== PDS5 cohesin associated factor B (PDS5B), Chlorocebus sabaeus [A0A0D9RZ88] ==

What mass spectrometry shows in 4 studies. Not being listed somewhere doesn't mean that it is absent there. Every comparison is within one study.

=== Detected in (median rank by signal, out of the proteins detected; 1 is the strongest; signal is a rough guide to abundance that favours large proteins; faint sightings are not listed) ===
* COS-7 cells — rank 910 of 7900 (1 study)
* Vero E6 cells — rank 3200 of 6100 (1 study)
* Vero E6 cells (Chlorocebus sabaeus with Severe acute respiratory syndrome coronavirus 2) — rank 2800 of 4400 (3 studies, 1600 to 3200)